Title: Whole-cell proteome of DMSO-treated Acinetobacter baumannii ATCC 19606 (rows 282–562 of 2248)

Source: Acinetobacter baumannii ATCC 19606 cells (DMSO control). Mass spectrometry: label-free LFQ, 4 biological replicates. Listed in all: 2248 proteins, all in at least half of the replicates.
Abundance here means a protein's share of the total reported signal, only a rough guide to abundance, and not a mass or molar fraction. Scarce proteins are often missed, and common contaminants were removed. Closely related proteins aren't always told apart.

glmM (Phosphoglucosamine mutase): 0.097%; HMPREF0010_03405 (Carboxymethylenebutenolidase): 0.097%; HMPREF0010_03315 (Fic family protein): 0.097%; HMPREF0010_00192 (Oxidoreductase, short chain dehydrogenase/reductase family protein): 0.096%; serA (Phosphoglycerate dehydrogenase): 0.096%; HMPREF0010_00594 (Efflux pump membrane transporter): 0.095%; gatB (Aspartyl/glutamyl-tRNA(Asn/Gln) amidotransferase subunit B): 0.095%; glnS (Glutamine--tRNA ligase): 0.095%; cyoA (Ubiquinol oxidase subunit 2): 0.094%; clpA (ATP-dependent Clp protease ATP-binding subunit ClpA): 0.094%; ribH (6,7-dimethyl-8-ribityllumazine synthase): 0.094%; secA (Protein translocase subunit SecA): 0.094%; recA (Protein RecA): 0.093%; HMPREF0010_01013 (2-oxoacid:ferredoxin/flavodoxin oxidoreductase, gamma subunit): 0.093%; hemL (Glutamate-1-semialdehyde 2,1-aminomutase): 0.093%.
rpsU (30S ribosomal protein S21): 0.092%; prpB (2-methylisocitrate lyase): 0.092%; trpS (Tryptophan--tRNA ligase): 0.091%; purH (Bifunctional purine biosynthesis protein PurH): 0.089%; argB (Acetylglutamate kinase): 0.089%; HMPREF0010_01246 (Ribonucleoside-diphosphate reductase subunit beta): 0.088%; rplM (50S ribosomal protein L13): 0.088%; HMPREF0010_01124 (Type VI secretion protein, EvpB/VC_A0108 family): 0.087%; HMPREF0010_02428 (AAA_15 domain-containing protein): 0.087%; aroA (3-phosphoshikimate 1-carboxyvinyltransferase): 0.087%; metG (Methionine--tRNA ligase): 0.087%; yfgL (Outer membrane protein assembly factor BamB): 0.086%; HMPREF0010_03291 (Peptidyl-prolyl cis-trans isomerase): 0.086%; carA (Carbamoyl-phosphate synthase small chain): 0.086%; HMPREF0010_02365 (Uncharacterized protein): 0.086%.
glyA (Serine hydroxymethyltransferase): 0.085%; hutH (Histidine ammonia-lyase): 0.085%; gatA (Glutamyl-tRNA(Gln) amidotransferase subunit A): 0.085%; ychF (Ribosome-binding ATPase YchF): 0.085%; HMPREF0010_02692 (TIGR01244 family protein): 0.085%; HMPREF0010_00742 (Peptidylprolyl isomerase): 0.084%; argH (Argininosuccinate lyase): 0.084%; HMPREF0010_02928 (Lipoprotein): 0.084%; mro (Aldose 1-epimerase): 0.084%; acrA (Acriflavine resistance protein A): 0.083%; HMPREF0010_01528 (LysR substrate binding domain protein): 0.083%; xpt (Xanthine phosphoribosyltransferase): 0.082%; HMPREF0010_02762 (Uncharacterized protein): 0.081%; metF (Methylenetetrahydrofolate reductase): 0.081%; gyrA (DNA gyrase subunit A): 0.081%.
murA (UDP-N-acetylglucosamine 1-carboxyvinyltransferase): 0.08%; katG (Catalase-peroxidase): 0.08%; HMPREF0010_00754 (Histidine triad domain protein): 0.08%; HMPREF0010_02776 (Nitrite/sulfite reductase ferredoxin domain protein): 0.079%; hppD (4-hydroxyphenylpyruvate dioxygenase): 0.079%; tolB (Tol-Pal system protein TolB): 0.078%; prs (Ribose-phosphate pyrophosphokinase): 0.078%; ybeZ (PhoH-like protein): 0.078%; iscS (Cysteine desulfurase IscS): 0.077%; trpB (Tryptophan synthase beta chain): 0.077%; HMPREF0010_00358 (TolA_bind_tri domain-containing protein): 0.076%; atpE (ATP synthase subunit c): 0.076%; HMPREF0010_02698 (Rhodanese domain-containing protein): 0.075%; aldH (NADP-dependent fatty aldehyde dehydrogenase): 0.075%; cydA (Cytochrome D ubiquinol oxidase, subunit I): 0.075%.
ubiE (Ubiquinone/menaquinone biosynthesis C-methyltransferase UbiE): 0.075%; manB (Phosphomannomutase): 0.074%; pyrH (Uridylate kinase): 0.074%; HMPREF0010_03288 (Polysaccharide biosynthesis/export protein): 0.074%; HMPREF0010_03158 (OmpA family protein): 0.074%; minE (Cell division topological specificity factor): 0.073%; argJ (Arginine biosynthesis bifunctional protein ArgJ): 0.073%; mqo (Probable malate:quinone oxidoreductase): 0.073%; HMPREF0010_02860 (SPFH/Band 7/PHB domain protein): 0.072%; HMPREF0010_01008 (Carboxyl transferase domain protein): 0.072%; HMPREF0010_00837 (YceI-like domain protein): 0.072%; HMPREF0010_02821 (YcxB family protein): 0.071%; fahA (Fumarylacetoacetase): 0.071%; HMPREF0010_00410 (Peptidase M16 inactive domain protein): 0.071%; HMPREF0010_01544 (Putative isocitrate lyase): 0.071%.
HMPREF0010_01740 (Aldehyde dehydrogenase (NAD) family protein): 0.071%; HMPREF0010_03281 (Glycosyltransferase, group 1 family protein): 0.07%; nusG (Transcription termination/antitermination protein NusG): 0.069%; piuA (Probable TonB-dependent siderophore receptor PiuA): 0.069%; rpsR (30S ribosomal protein S18): 0.069%; nuoB (NADH-quinone oxidoreductase subunit B): 0.069%; hchA (31.1 kd protein in dcm-seru intergenic region): 0.069%; bioB (Biotin synthase): 0.068%; gltX (Glutamate--tRNA ligase): 0.068%; HMPREF0010_03663 (Lytic murein transglycosylase): 0.068%; HMPREF0010_02941 (Lipoprotein): 0.068%; HMPREF0010_02610 (Cytokinin riboside 5-monophosphate phosphoribohydrolase): 0.068%; sthA (Soluble pyridine nucleotide transhydrogenase): 0.068%; HMPREF0010_01545 (Uncharacterized protein): 0.068%; prpC (Citrate synthase): 0.068%.
secD (Protein translocase subunit SecD): 0.067%; ribB (3,4-dihydroxy-2-butanone 4-phosphate synthase): 0.067%; dksA (RNA polymerase-binding transcription factor DksA): 0.067%; HMPREF0010_00153 (Lipoprotein): 0.067%; HMPREF0010_00452 (DUF6438 domain-containing protein): 0.067%; slyD (Peptidyl-prolyl cis-trans isomerase): 0.067%; rplY (50S ribosomal protein L25): 0.067%; HMPREF0010_02747 (TonB-dependent receptor): 0.066%; cpo (Chloride peroxidase): 0.066%; ihfA (Integration host factor subunit alpha): 0.066%; gltI (Glutamate-aspartate periplasmic-binding protein): 0.065%; uvrA (UvrABC system protein A): 0.065%; pepA (Probable cytosol aminopeptidase): 0.065%; HMPREF0010_01251 (Uncharacterized protein): 0.065%; HMPREF0010_02999 (N-6 DNA Methylase): 0.065%.
dnaJ (Chaperone protein DnaJ): 0.065%; HMPREF0010_02896 (Alcohol dehydrogenase, iron-dependent): 0.064%; HMPREF0010_03017 (FAD dependent oxidoreductase): 0.064%; HMPREF0010_00288 (Oxidoreductase, short chain dehydrogenase/reductase family protein): 0.064%; HMPREF0010_03354 (Oxidoreductase, short chain dehydrogenase/reductase family protein): 0.064%; argD (Acetylornithine aminotransferase): 0.064%; HMPREF0010_02780 (Acetyl-CoA C-acetyltransferase): 0.064%; sodC (Superoxide dismutase): 0.064%; HMPREF0010_02596 (Uncharacterized protein): 0.063%; hisS (Histidine--tRNA ligase): 0.063%; trpA (Tryptophan synthase alpha chain): 0.062%; bpeB (Efflux pump membrane transporter): 0.062%; cgtA (GTPase Obg): 0.062%; cysN (Sulfate adenylyltransferase subunit 1): 0.062%; gdhB (Quinoprotein glucose dehydrogenase B): 0.062%.
HMPREF0010_03531 (Uncharacterized protein): 0.062%; HMPREF0010_00644 (3-oxoacid CoA-transferase, A subunit): 0.061%; rpiA (Ribose-5-phosphate isomerase A): 0.061%; dapB (4-hydroxy-tetrahydrodipicolinate reductase): 0.06%; panB (3-methyl-2-oxobutanoate hydroxymethyltransferase): 0.059%; queC (7-cyano-7-deazaguanine synthase): 0.059%; upp (Uracil phosphoribosyltransferase): 0.059%; HMPREF0010_03537 (Carbapenem susceptibility porin CarO): 0.059%; mscL (Large-conductance mechanosensitive channel): 0.058%; purT (Formate-dependent phosphoribosylglycinamide formyltransferase): 0.058%; rpmA (50S ribosomal protein L27): 0.058%; aspA (Aspartate ammonia-lyase): 0.058%; HMPREF0010_03449 (SCP-2 sterol transfer family protein): 0.058%; infC (Translation initiation factor IF-3): 0.058%; HMPREF0010_01569 (ATP-dependent protease La (LON) domain protein): 0.057%.
HMPREF0010_00393 (CBS domain protein): 0.057%; HMPREF0010_01126 (Uncharacterized protein): 0.057%; pyrE (Orotate phosphoribosyltransferase): 0.057%; ihfB (Integration host factor subunit beta): 0.057%; HMPREF0010_00602 (S-(hydroxymethyl)glutathione dehydrogenase): 0.056%; HMPREF0010_02957 (Phospholipid-binding domain protein): 0.056%; HMPREF0010_03197 (Dyp-type peroxidase family protein): 0.056%; topA (DNA topoisomerase 1): 0.056%; HMPREF0010_02333 (Secretory lipase): 0.056%; rubB (Rubredoxin--NAD(+) reductase): 0.056%; kdsA (2-dehydro-3-deoxyphosphooctonate aldolase): 0.056%; cyoB (Cytochrome o ubiquinol oxidase, subunit I): 0.055%; fur (Ferric uptake regulation protein): 0.055%; yidC (Membrane protein insertase YidC): 0.055%; mvaB (Hydroxymethylglutaryl-CoA lyase): 0.055%.
HMPREF0010_00790 (Enoyl-CoA hydratase/isomerase family protein): 0.055%; rplU (50S ribosomal protein L21): 0.055%; greA (Transcription elongation factor GreA): 0.055%; nadE (Glutamine-dependent NAD(+) synthetase): 0.054%; HMPREF0010_03073 (Uncharacterized protein): 0.054%; gltA (Glutamate synthase): 0.054%; rplT (50S ribosomal protein L20): 0.054%; HMPREF0010_00034 (Peptidase, U32 family): 0.054%; HMPREF0010_00037 (Ferredoxin--NADP(+) reductase): 0.054%; HMPREF0010_01358 (Uncharacterized protein): 0.053%; ispG (4-hydroxy-3-methylbut-2-en-1-yl diphosphate synthase (flavodoxin)): 0.053%; ahpF (Alkyl hydroperoxide reductase, F subunit): 0.053%; HMPREF0010_00714 (Phospho-2-dehydro-3-deoxyheptonate aldolase): 0.053%; cysS (Cysteine--tRNA ligase): 0.052%; HMPREF0010_02534 (RelA/SpoT family protein): 0.051%.
ygfZ (Folate-binding protein YgfZ): 0.051%; HMPREF0010_02968 (TonB-dependent siderophore receptor): 0.051%; paaN (Phenylacetic acid degradation protein paaN): 0.051%; polA (DNA polymerase I): 0.051%; bamE (Outer membrane protein assembly factor BamE): 0.051%; argF (Ornithine carbamoyltransferase): 0.05%; hemC (Porphobilinogen deaminase): 0.05%; HMPREF0010_01123 (Type VI secretion system effector, Hcp1 family): 0.05%; HMPREF0010_03371 (Flavin reductase): 0.049%; HMPREF0010_02606 (MlaD domain-containing protein): 0.049%; HMPREF0010_00060 (UPF0246 protein HMPREF0010_00060): 0.049%; HMPREF0010_01686 (Putative NAD(P)(+) transhydrogenase (AB-specific), alpha subunit): 0.049%; purK (N5-carboxyaminoimidazole ribonucleotide synthase): 0.049%; trxB (Thioredoxin reductase): 0.049%; HMPREF0010_02254 (Putative alpha-keto-acid decarboxylase): 0.049%.
panC (Pantothenate synthetase): 0.048%; HMPREF0010_02553 (Hemerythrin HHE cation binding domain protein): 0.048%; HMPREF0010_02795 (Oxidoreductase, FAD/FMN-binding protein): 0.048%; HMPREF0010_02602 (DEAD/DEAH box helicase): 0.048%; HMPREF0010_01322 (LysM domain protein): 0.047%; acsA (Acetyl-coenzyme A synthetase): 0.047%; ptsP (Phosphoenolpyruvate-protein phosphotransferase): 0.047%; HMPREF0010_02601 (Inositol-1-monophosphatase): 0.047%; HMPREF0010_03208 (Uncharacterized protein): 0.047%; HMPREF0010_02249 (Uncharacterized protein): 0.047%; pyrC (Dihydroorotase): 0.047%; HMPREF0010_03367 (tRNA-synt_1 domain-containing protein): 0.047%; HMPREF0010_01957 (FHA domain protein): 0.046%; cysD (Sulfate adenylyltransferase subunit 2): 0.046%; HMPREF0010_01961 (H-NS histone family protein): 0.046%.
ilvB (Acetolactate synthase): 0.046%; nuoI (NADH-quinone oxidoreductase subunit I): 0.045%; HMPREF0010_01233 (DUF1852 domain-containing protein): 0.045%; HMPREF0010_03636 (Heavy metal-associated domain protein): 0.045%; HMPREF0010_01282 (Uncharacterized protein): 0.045%; HMPREF0010_01816 (Transcriptional regulator, AraC family): 0.045%; era (GTPase Era): 0.044%; aroB (3-dehydroquinate synthase): 0.044%; HMPREF0010_03249 (Uncharacterized protein): 0.044%; lepA (Elongation factor 4): 0.044%; HMPREF0010_02557 (Putative glycolate oxidase, subunit GlcD): 0.043%; dnaN (Beta sliding clamp): 0.043%; rapA (RNA polymerase-associated protein RapA): 0.043%; HMPREF0010_02622 (Globin): 0.043%; cysM (Cysteine synthase): 0.043%.
HMPREF0010_03704 (OmpA family protein): 0.043%; der (GTPase Der): 0.043%; guaD (Guanine deaminase): 0.043%; HMPREF0010_01125 (Type VI secretion protein, VC_A0107 family): 0.043%; glmU (Bifunctional protein GlmU): 0.042%; def (Peptide deformylase): 0.042%; HMPREF0010_03325 (Low molecular weight phosphotyrosine protein phosphatase): 0.042%; HMPREF0010_01370 (FtsK/SpoIIIE family protein): 0.042%; leuA (2-isopropylmalate synthase): 0.041%; ttcA (tRNA-cytidine(32) 2-sulfurtransferase): 0.041%; HMPREF0010_00881 (Probable transcriptional regulatory protein HMPREF0010_00881): 0.041%; gshB (Glutathione synthetase): 0.041%; leuB (3-isopropylmalate dehydrogenase): 0.041%; nusB (Transcription antitermination protein NusB): 0.041%; HMPREF0010_03489 (DUF2147 domain-containing protein): 0.041%.
zapE (Cell division protein ZapE): 0.04%; hisD (Histidinol dehydrogenase): 0.04%; HMPREF0010_01079 (Putative enoyl-CoA hydratase PaaB): 0.04%; trhO (UPF0176 protein HMPREF0010_02904): 0.04%; HMPREF0010_02903 (YecA family protein): 0.04%; glyQ (Glycine--tRNA ligase alpha subunit): 0.04%; yhgI (Fe/S biogenesis protein NfuA): 0.04%; pta (Phosphate acetyltransferase): 0.04%; nuoA (NADH-quinone oxidoreductase subunit A): 0.04%; rluB (Pseudouridine synthase): 0.04%; ilvN (Acetolactate synthase, small subunit): 0.039%; HMPREF0010_03022 (Putative aminobutyraldehyde dehydrogenase): 0.039%; HMPREF0010_00209 (Outer membrane protein, OMP85 family): 0.039%; HMPREF0010_01256 (NADH dehydrogenase subunit E): 0.039%; HMPREF0010_01009 (Enoyl-CoA hydratase/isomerase family protein): 0.039%.
ackA (Acetate kinase): 0.039%; HMPREF0010_03763 (Metallo-beta-lactamase domain protein): 0.039%; nadA (Quinolinate synthase A): 0.038%; rph (Ribonuclease PH): 0.038%; hemB (Delta-aminolevulinic acid dehydratase): 0.038%; aldB (Aldehyde dehydrogenase B): 0.038%; rimO (Ribosomal protein S12 methylthiotransferase RimO): 0.038%; HMPREF0010_02675 (Uncharacterized protein): 0.037%; rrmJ (Ribosomal RNA large subunit methyltransferase E): 0.037%; HMPREF0010_02949 (Transcriptional regulator SutA RNAP-binding domain-containing protein): 0.037%; rpmG (50S ribosomal protein L33): 0.037%; HMPREF0010_01510 (Uncharacterized protein): 0.037%; HMPREF0010_01698 (DUF3298 domain-containing protein): 0.037%; HMPREF0010_00784 (LapA_dom domain-containing protein): 0.037%; HMPREF0010_01728 (DUF4115 domain-containing protein): 0.037%.
lpxA (Acyl-[acyl-carrier-protein]--UDP-N-acetylglucosamine O-acyltransferase): 0.036%; HMPREF0010_01682 (AP endonuclease, family 2): 0.036%; HMPREF0010_02481 (Acetyltransferase, GNAT family): 0.036%; HMPREF0010_01588 (Uncharacterized protein): 0.036%; HMPREF0010_02798 (Thiol:disulfide interchange protein): 0.036%; HMPREF0010_01208 (Cof-like hydrolase): 0.036%; HMPREF0010_00610 (Uncharacterized protein): 0.035%; parC (DNA topoisomerase 4 subunit A): 0.035%; HMPREF0010_02269 (DUF7944 domain-containing protein): 0.035%; HMPREF0010_01179 (Universal stress family protein): 0.035%; HMPREF0010_01630 (VacJ-like protein): 0.035%; HMPREF0010_00287 (Acetyl-CoA C-acetyltransferase): 0.035%; ispH (4-hydroxy-3-methylbut-2-enyl diphosphate reductase): 0.035%; mutS (DNA mismatch repair protein MutS): 0.035%; mltB (Lytic murein transglycosylase B): 0.035%.
prmA (Ribosomal protein L11 methyltransferase): 0.035%; ribA (GTP cyclohydrolase-2): 0.035%; HMPREF0010_01990 (Serine-type D-Ala-D-Ala carboxypeptidase): 0.034%; HMPREF0010_01884 (Uncharacterized protein): 0.034%; HMPREF0010_00093 (Uncharacterized protein): 0.034%; ohrB (Organic hydroperoxide resistance protein OhrB): 0.034%; mrcB (Penicillin-binding protein 1B): 0.034%; lolA (Outer-membrane lipoprotein carrier protein): 0.034%; pepD (Xaa-His dipeptidase): 0.034%; pheA (Chorismate mutase): 0.034%; HMPREF0010_02338 (Putative periplasmic serine peptidase DegS): 0.034%.